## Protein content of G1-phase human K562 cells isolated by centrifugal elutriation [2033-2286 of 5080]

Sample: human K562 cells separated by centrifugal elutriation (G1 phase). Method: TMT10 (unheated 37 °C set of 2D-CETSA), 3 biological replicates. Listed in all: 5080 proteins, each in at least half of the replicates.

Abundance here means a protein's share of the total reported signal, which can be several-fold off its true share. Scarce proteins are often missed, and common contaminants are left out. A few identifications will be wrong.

| rank | gene | protein | abundance (%) |
| --- | --- | --- | --- |
| 2033 | HLCS | Biotin--protein ligase | 0.011 |
| 2034 | SP1 | Transcription factor Sp1 | 0.011 |
| 2035 | TNIK | TRAF2 and NCK-interacting protein kinase | 0.011 |
| 2036 | SIRT1 | NAD-dependent protein deacetylase sirtuin-1 | 0.011 |
| 2037 | ELP4 | Elongator complex protein 4 | 0.011 |
| 2038 | UFC1 | Ubiquitin-fold modifier-conjugating enzyme 1 | 0.011 |
| 2039 | ALDH5A1 | Succinate-semialdehyde dehydrogenase, mitochondrial | 0.011 |
| 2040 | TUBB2A | Tubulin beta-2A chain | 0.011 |
| 2041 | CD47 | Leukocyte surface antigen CD47 | 0.011 |
| 2042 | HSF1 | Heat shock factor protein 1 | 0.011 |
| 2043 | TIMELESS | Protein timeless homolog | 0.011 |
| 2044 | PSMD10 | 26S proteasome non-ATPase regulatory subunit 10 | 0.011 |
| 2045 | TWF2 | Twinfilin-2 | 0.011 |
| 2046 | DNAJB4 | DnaJ homolog subfamily B member 4 | 0.011 |
| 2047 | SRPRA | Signal recognition particle receptor subunit alpha | 0.011 |
| 2048 | CDC34 | Ubiquitin-conjugating enzyme E2 R1 | 0.011 |
| 2049 | MRPL50 | Large ribosomal subunit protein mL50 | 0.011 |
| 2050 | DRAP1 | Dr1-associated corepressor | 0.011 |
| 2051 | KEAP1 | Kelch-like ECH-associated protein 1 | 0.011 |
| 2052 | ISY1 | Pre-mRNA-splicing factor ISY1 homolog | 0.011 |
| 2053 | QRICH1 | Transcriptional regulator QRICH1 | 0.011 |
| 2054 | RAD51 | DNA repair protein RAD51 homolog 1 | 0.011 |
| 2055 | CNOT10 | CCR4-NOT transcription complex subunit 10 | 0.011 |
| 2056 | SEC22B | Vesicle-trafficking protein SEC22b | 0.011 |
| 2057 | RPLP1 | Large ribosomal subunit protein P1 | 0.011 |
| 2058 | ASL | Argininosuccinate lyase | 0.011 |
| 2059 | PARG | Poly(ADP-ribose) glycohydrolase | 0.011 |
| 2060 | COTL1 | Coactosin-like protein | 0.011 |
| 2061 | IKBKG | NF-kappa-B essential modulator | 0.011 |
| 2062 | HMMR | Hyaluronan mediated motility receptor | 0.011 |
| 2063 | STK38 | Serine/threonine-protein kinase 38 | 0.011 |
| 2064 | MAPRE3 | Microtubule-associated protein RP/EB family member 3 | 0.011 |
| 2065 | CBX5 | Chromobox protein homolog 5 | 0.011 |
| 2066 | HECTD1 | E3 ubiquitin-protein ligase HECTD1 | 0.011 |
| 2067 | ANAPC5 | Anaphase-promoting complex subunit 5 | 0.011 |
| 2068 | GTF2E1 | General transcription factor IIE subunit 1 | 0.011 |
| 2069 | TESC | Calcineurin B homologous protein 3 | 0.011 |
| 2070 | WRN | Bifunctional 3'-5' exonuclease/ATP-dependent helicase WRN | 0.011 |
| 2071 | WDR82 | WD repeat-containing protein 82 | 0.011 |
| 2072 | NDUFAB1 | Acyl carrier protein, mitochondrial | 0.011 |
| 2073 | COASY | Bifunctional coenzyme A synthase | 0.011 |
| 2074 | IRF2BP2 | Interferon regulatory factor 2-binding protein 2 | 0.011 |
| 2075 | TFB2M | Dimethyladenosine transferase 2, mitochondrial | 0.011 |
| 2076 | PYCR1 | Pyrroline-5-carboxylate reductase 1, mitochondrial | 0.011 |
| 2077 | PXN | Paxillin | 0.011 |
| 2078 | PNO1 | RNA-binding protein PNO1 | 0.011 |
| 2079 | SAMHD1 | Deoxynucleoside triphosphate triphosphohydrolase SAMHD1 | 0.011 |
| 2080 | MARCKS | Myristoylated alanine-rich C-kinase substrate | 0.011 |
| 2081 | PRAME | Melanoma antigen preferentially expressed in tumors | 0.011 |
| 2082 | VPS13C | Intermembrane lipid transfer protein VPS13C | 0.011 |
| 2083 | GATAD2B | Transcriptional repressor p66-beta | 0.011 |
| 2084 | STK24 | Serine/threonine-protein kinase 24 | 0.011 |
| 2085 | SUPT16H | FACT complex subunit SPT16 | 0.011 |
| 2086 | UQCRFS1 | Cytochrome b-c1 complex subunit Rieske, mitochondrial | 0.011 |
| 2087 | TATDN1 | Deoxyribonuclease TATDN1 | 0.011 |
| 2088 | GLG1 | Golgi apparatus protein 1 | 0.011 |
| 2089 | PGGT1B | Geranylgeranyl transferase type-1 subunit beta | 0.011 |
| 2090 | SH3BP1 | SH3 domain-binding protein 1 | 0.011 |
| 2091 | QTRT1 | Queuine tRNA-ribosyltransferase catalytic subunit 1 | 0.011 |
| 2092 | MIER1 | Mesoderm induction early response protein 1 | 0.011 |
| 2093 | ARHGEF12 | Rho guanine nucleotide exchange factor 12 | 0.011 |
| 2094 | EHD4 | EH domain-containing protein 4 | 0.011 |
| 2095 | PI4KA | Phosphatidylinositol 4-kinase alpha | 0.011 |
| 2096 | MAP7 | Ensconsin | 0.011 |
| 2097 | CTSZ | Cathepsin Z | 0.011 |
| 2098 | RPS6KA3 | Ribosomal protein S6 kinase alpha-3 | 0.011 |
| 2099 | RIC8A | Chaperone Ric-8A | 0.011 |
| 2100 | NUDT1 | Oxidized purine nucleoside triphosphate hydrolase | 0.011 |
| 2101 | HIBCH | 3-hydroxyisobutyryl-CoA hydrolase, mitochondrial | 0.011 |
| 2102 | ATG5 | Autophagy protein 5 | 0.011 |
| 2103 | ARIH1 | E3 ubiquitin-protein ligase ARIH1 | 0.011 |
| 2104 | TPP1 | Tripeptidyl-peptidase 1 | 0.011 |
| 2105 | MED1 | Mediator of RNA polymerase II transcription subunit 1 | 0.011 |
| 2106 | ZC3H7A | Zinc finger CCCH domain-containing protein 7A | 0.011 |
| 2107 | CMPK2 | UMP-CMP kinase 2, mitochondrial | 0.011 |
| 2108 | MVD | Diphosphomevalonate decarboxylase | 0.011 |
| 2109 | NAPG | Gamma-soluble NSF attachment protein | 0.011 |
| 2110 | PLOD3 | Multifunctional procollagen lysine hydroxylase and glycosyltransferase LH3 | 0.01 |
| 2111 | RAB1B | Ras-related protein Rab-1B | 0.01 |
| 2112 | CWC15 | Spliceosome-associated protein CWC15 homolog | 0.01 |
| 2113 | NFATC3 | Nuclear factor of activated T-cells, cytoplasmic 3 | 0.01 |
| 2114 | BID | BH3-interacting domain death agonist | 0.01 |
| 2115 | NDUFS3 | NADH dehydrogenase [ubiquinone] iron-sulfur protein 3, mitochondrial | 0.01 |
| 2116 | HP1BP3 | Heterochromatin protein 1-binding protein 3 | 0.01 |
| 2117 | EXOC8 | Exocyst complex component 8 | 0.01 |
| 2118 | RTN4IP1 | NAD(P)H oxidoreductase RTN4IP1, mitochondrial | 0.01 |
| 2119 | ARMC1 | Armadillo repeat-containing protein 1 | 0.01 |
| 2120 | ASMTL | Probable bifunctional dTTP/UTP pyrophosphatase/methyltransferase protein | 0.01 |
| 2121 | STRN3 | Striatin-3 | 0.01 |
| 2122 | MANF | Mesencephalic astrocyte-derived neurotrophic factor | 0.01 |
| 2123 | H1-10 | Histone H1.10 | 0.01 |
| 2124 | RAB11FIP1 | Rab11 family-interacting protein 1 | 0.01 |
| 2125 | ZFYVE16 | Zinc finger FYVE domain-containing protein 16 | 0.01 |
| 2126 | CAVIN2 | Caveolae-associated protein 2 | 0.01 |
| 2127 | METAP1 | Methionine aminopeptidase 1 | 0.01 |
| 2128 | DNAAF10 | Dynein axonemal assembly factor 10 | 0.01 |
| 2129 | STXBP1 | Syntaxin-binding protein 1 | 0.01 |
| 2130 | PCYOX1 | Prenylcysteine oxidase 1 | 0.01 |
| 2131 | HNRNPA3 | Heterogeneous nuclear ribonucleoprotein A3 | 0.01 |
| 2132 | UPF2 | Regulator of nonsense transcripts 2 | 0.01 |
| 2133 | PTK2B | Protein-tyrosine kinase 2-beta | 0.01 |
| 2134 | PRIM1 | DNA primase small subunit | 0.01 |
| 2135 | USP25 | Ubiquitin carboxyl-terminal hydrolase 25 | 0.01 |
| 2136 | SMG9 | Nonsense-mediated mRNA decay factor SMG9 | 0.01 |
| 2137 | CREB1 | Cyclic AMP-responsive element-binding protein 1 | 0.01 |
| 2138 | NFU1 | NFU1 iron-sulfur cluster scaffold homolog, mitochondrial | 0.01 |
| 2139 | CLINT1 | Clathrin interactor 1 | 0.01 |
| 2140 | CIT | Citron Rho-interacting kinase | 0.01 |
| 2141 | SRA1 | Steroid receptor RNA activator 1 | 0.01 |
| 2142 | RPAP1 | RNA polymerase II-associated protein 1 | 0.01 |
| 2143 | TAOK3 | Serine/threonine-protein kinase TAO3 | 0.01 |
| 2144 | POLA2 | DNA polymerase alpha subunit B | 0.01 |
| 2145 | WDFY1 | WD repeat and FYVE domain-containing protein 1 | 0.01 |
| 2146 | POLR3D | DNA-directed RNA polymerase III subunit RPC4 | 0.01 |
| 2147 | ARPC3 | Actin-related protein 2/3 complex subunit 3 | 0.01 |
| 2148 | NOL11 | Nucleolar protein 11 | 0.01 |
| 2149 | GET4 | Golgi to ER traffic protein 4 homolog | 0.01 |
| 2150 | SUMF2 | Inactive C-alpha-formylglycine-generating enzyme 2 | 0.01 |
| 2151 | IPO8 | Importin-8 | 0.01 |
| 2152 | TPD52L1 | Tumor protein D53 | 0.01 |
| 2153 | MORC2 | ATPase MORC2 | 0.01 |
| 2154 | PPFIA1 | Liprin-alpha-1 | 0.01 |
| 2155 | MED17 | Mediator of RNA polymerase II transcription subunit 17 | 0.01 |
| 2156 | TRAFD1 | TRAF-type zinc finger domain-containing protein 1 | 0.01 |
| 2157 | SNU13 | NHP2-like protein 1 | 0.01 |
| 2158 | CCNT1 | Cyclin-T1 | 0.01 |
| 2159 | ERAL1 | GTPase Era, mitochondrial | 0.01 |
| 2160 | CALB1 | Calbindin | 0.01 |
| 2161 | PLS1 | Plastin-1 | 0.01 |
| 2162 | FNBP4 | Formin-binding protein 4 | 0.01 |
| 2163 | FAHD2A | Oxaloacetate tautomerase FAHD2A, mitochondrial | 0.01 |
| 2164 | CCNA2 | Cyclin-A2 | 0.01 |
| 2165 | CASP6 | Caspase-6 | 0.01 |
| 2166 | LSM12 | Protein LSM12 | 0.01 |
| 2167 | CELF1 | CUGBP Elav-like family member 1 | 0.01 |
| 2168 | RHOG | Rho-related GTP-binding protein RhoG | 0.01 |
| 2169 | RWDD1 | RWD domain-containing protein 1 | 0.01 |
| 2170 | ALDH16A1 | Aldehyde dehydrogenase family 16 member A1 | 0.01 |
| 2171 | VIRMA | Protein virilizer homolog | 0.01 |
| 2172 | BMP2K | BMP-2-inducible protein kinase | 0.0099 |
| 2173 | BRIX1 | Ribosome biogenesis protein BRX1 homolog | 0.0099 |
| 2174 | CCDC86 | Coiled-coil domain-containing protein 86 | 0.0099 |
| 2175 | POLDIP3 | Polymerase delta-interacting protein 3 | 0.0099 |
| 2176 | SEPHS1 | Selenide, water dikinase 1 | 0.0099 |
| 2177 | CHLSN | Protein cholesin | 0.0099 |
| 2178 | LYRM4 | LYR motif-containing protein 4 | 0.0099 |
| 2179 | TBCB | Tubulin-folding cofactor B | 0.0099 |
| 2180 | EEF1A2 | Elongation factor 1-alpha 2 | 0.0099 |
| 2181 | RAC2 | Ras-related C3 botulinum toxin substrate 2 | 0.0099 |
| 2182 | MAGED2 | Melanoma-associated antigen D2 | 0.0099 |
| 2183 | CHMP2A | Charged multivesicular body protein 2a | 0.0099 |
| 2184 | HERC1 | Probable E3 ubiquitin-protein ligase HERC1 | 0.0099 |
| 2185 | MGA | MAX gene-associated protein | 0.0099 |
| 2186 | LEO1 | RNA polymerase-associated protein LEO1 | 0.0099 |
| 2187 | KDM5C | Lysine-specific demethylase 5C | 0.0099 |
| 2188 | INTS9 | Integrator complex subunit 9 | 0.0098 |
| 2189 | CRLF3 | Cytokine receptor-like factor 3 | 0.0098 |
| 2190 | SMG8 | Nonsense-mediated mRNA decay factor SMG8 | 0.0098 |
| 2191 | FARS2 | Phenylalanine--tRNA ligase, mitochondrial | 0.0098 |
| 2192 | TGFB1 | Transforming growth factor beta-1 proprotein | 0.0098 |
| 2193 | COPS7B | COP9 signalosome complex subunit 7b | 0.0098 |
| 2194 | PPP2R5C | Serine/threonine-protein phosphatase 2A 56 kDa regulatory subunit gamma isoform | 0.0098 |
| 2195 | PRMT3 | Protein arginine N-methyltransferase 3 | 0.0098 |
| 2196 | DYNLRB1 | Dynein light chain roadblock-type 1 | 0.0098 |
| 2197 | MRPL19 | Large ribosomal subunit protein bL19m | 0.0098 |
| 2198 | CTPS2 | CTP synthase 2 | 0.0098 |
| 2199 | MRRF | Ribosome-recycling factor, mitochondrial | 0.0098 |
| 2200 | NEDD1 | Protein NEDD1 | 0.0098 |
| 2201 | ZYX | Zyxin | 0.0097 |
| 2202 | LSS | Lanosterol synthase | 0.0097 |
| 2203 | DPF2 | Zinc finger protein ubi-d4 | 0.0097 |
| 2204 | ZNHIT6 | Box C/D snoRNA protein 1 | 0.0097 |
| 2205 | EIF2B2 | Translation initiation factor eIF2B subunit beta | 0.0097 |
| 2206 | AGAP3 | Arf-GAP with GTPase, ANK repeat and PH domain-containing protein 3 | 0.0097 |
| 2207 | KLC4 | Kinesin light chain 4 | 0.0097 |
| 2208 | NACC1 | Nucleus accumbens-associated protein 1 | 0.0097 |
| 2209 | MECR | Enoyl-[acyl-carrier-protein] reductase, mitochondrial | 0.0096 |
| 2210 | CLSPN | Claspin | 0.0096 |
| 2211 | GNE | Bifunctional UDP-N-acetylglucosamine 2-epimerase/N-acetylmannosamine kinase | 0.0096 |
| 2212 | PCLAF | PCNA-associated factor | 0.0096 |
| 2213 | FIP1L1 | Pre-mRNA 3'-end-processing factor FIP1 | 0.0096 |
| 2214 | LARP4B | La-related protein 4B | 0.0096 |
| 2215 | COX5B | Cytochrome c oxidase subunit 5B, mitochondrial | 0.0096 |
| 2216 | TOX4 | TOX high mobility group box family member 4 | 0.0096 |
| 2217 | CNP | 2',3'-cyclic-nucleotide 3'-phosphodiesterase | 0.0096 |
| 2218 | STX7 | Syntaxin-7 | 0.0096 |
| 2219 | GINS3 | DNA replication complex GINS protein PSF3 | 0.0096 |
| 2220 | CCDC91 | Coiled-coil domain-containing protein 91 | 0.0096 |
| 2221 | NIPSNAP3A | Protein NipSnap homolog 3A | 0.0096 |
| 2222 | TUBG1 | Tubulin gamma-1 chain | 0.0096 |
| 2223 | MGME1 | Mitochondrial genome maintenance exonuclease 1 | 0.0096 |
| 2224 | GABARAP | Gamma-aminobutyric acid receptor-associated protein | 0.0096 |
| 2225 | SELENOO | Protein adenylyltransferase SelO, mitochondrial | 0.0095 |
| 2226 | EHBP1 | EH domain-binding protein 1 | 0.0095 |
| 2227 | HSP90AA4P | Putative heat shock protein HSP 90-alpha A4 | 0.0095 |
| 2228 | PIK3R4 | Phosphoinositide 3-kinase regulatory subunit 4 | 0.0095 |
| 2229 | SHMT1 | Serine hydroxymethyltransferase, cytosolic | 0.0095 |
| 2230 | SMARCB1 | SWI/SNF-related matrix-associated actin-dependent regulator of chromatin subfamily B member 1 | 0.0095 |
| 2231 | DIS3L2 | DIS3-like exonuclease 2 | 0.0095 |
| 2232 | ACOX1 | Peroxisomal acyl-coenzyme A oxidase 1 | 0.0095 |
| 2233 | MICALL2 | MICAL-like protein 2 | 0.0095 |
| 2234 | RPL38 | Large ribosomal subunit protein eL38 | 0.0095 |
| 2235 | POGLUT3 | Protein O-glucosyltransferase 3 | 0.0095 |
| 2236 | FAU | Ubiquitin-like FUBI-ribosomal protein eS30 fusion protein | 0.0095 |
| 2237 | CPQ | Carboxypeptidase Q | 0.0095 |
| 2238 | NUP210 | Nuclear pore membrane glycoprotein 210 | 0.0095 |
| 2239 | UBR3 | E3 ubiquitin-protein ligase UBR3 | 0.0095 |
| 2240 | TP53RK | EKC/KEOPS complex subunit TP53RK | 0.0095 |
| 2241 | FRG1 | Protein FRG1 | 0.0095 |
| 2242 | ATP5PD | ATP synthase peripheral stalk subunit d, mitochondrial | 0.0095 |
| 2243 | NRBP1 | Nuclear receptor-binding protein | 0.0095 |
| 2244 | TMEM109 | Voltage-gated monoatomic cation channel TMEM109 | 0.0095 |
| 2245 | SCFD1 | Sec1 family domain-containing protein 1 | 0.0095 |
| 2246 | RAD18 | E3 ubiquitin-protein ligase RAD18 | 0.0094 |
| 2247 | LRRFIP2 | Leucine-rich repeat flightless-interacting protein 2 | 0.0094 |
| 2248 | YARS2 | Tyrosine--tRNA ligase, mitochondrial | 0.0094 |
| 2249 | MRPS16 | Small ribosomal subunit protein bS16m | 0.0094 |
| 2250 | CASP3 | Caspase-3 | 0.0094 |
| 2251 | MRPL38 | Large ribosomal subunit protein mL38 | 0.0094 |
| 2252 | SPN | Leukosialin | 0.0094 |
| 2253 | MSTO1 | Protein misato homolog 1 | 0.0094 |
| 2254 | RABEP1 | Rab GTPase-binding effector protein 1 | 0.0094 |
| 2255 | GTF3C2 | General transcription factor 3C polypeptide 2 | 0.0094 |
| 2256 | PRKCA | Protein kinase C alpha type | 0.0094 |
| 2257 | NOP56 | Nucleolar protein 56 | 0.0094 |
| 2258 | VDAC1 | Non-selective voltage-gated ion channel VDAC1 | 0.0094 |
| 2259 | HOOK1 | Protein Hook homolog 1 | 0.0094 |
| 2260 | TIMM8B | Mitochondrial import inner membrane translocase subunit Tim8 B | 0.0094 |
| 2261 | CHD1L | Chromodomain-helicase-DNA-binding protein 1-like | 0.0094 |
| 2262 | ILK | Scaffold protein ILK | 0.0094 |
| 2263 | PCCB | Propionyl-CoA carboxylase beta chain, mitochondrial | 0.0093 |
| 2264 | TOPBP1 | DNA topoisomerase 2-binding protein 1 | 0.0093 |
| 2265 | CLPB | Mitochondrial disaggregase | 0.0093 |
| 2266 | STK3 | Serine/threonine-protein kinase 3 | 0.0093 |
| 2267 | MICAL3 | [F-actin]-monooxygenase MICAL3 | 0.0093 |
| 2268 | PHAX | Phosphorylated adapter RNA export protein | 0.0093 |
| 2269 | BDH2 | Dehydrogenase/reductase SDR family member 6 | 0.0093 |
| 2270 | PLOD2 | Procollagen-lysine,2-oxoglutarate 5-dioxygenase 2 | 0.0093 |
| 2271 | MTA3 | Metastasis-associated protein MTA3 | 0.0093 |
| 2272 | RAB27A | Ras-related protein Rab-27A | 0.0093 |
| 2273 | MRPL49 | Large ribosomal subunit protein mL49 | 0.0093 |
| 2274 | AFG2B | ATPase family gene 2 protein homolog B | 0.0093 |
| 2275 | TUBGCP2 | Gamma-tubulin complex component 2 | 0.0093 |
| 2276 | SNX9 | Sorting nexin-9 | 0.0093 |
| 2277 | PYGB | Glycogen phosphorylase, brain form | 0.0093 |
| 2278 | PSMG3 | Proteasome assembly chaperone 3 | 0.0092 |
| 2279 | GLA | Alpha-galactosidase A | 0.0092 |
| 2280 | PPM1A | Protein phosphatase 1A | 0.0092 |
| 2281 | IK | Protein Red | 0.0092 |
| 2282 | OPA1 | Dynamin-like GTPase OPA1, mitochondrial | 0.0092 |
| 2283 | POLD3 | DNA polymerase delta subunit 3 | 0.0092 |
| 2284 | LUZP1 | Leucine zipper protein 1 | 0.0092 |
| 2285 | ARID2 | AT-rich interactive domain-containing protein 2 | 0.0092 |
| 2286 | PTRHD1 | Putative peptidyl-tRNA hydrolase PTRHD1 | 0.0092 |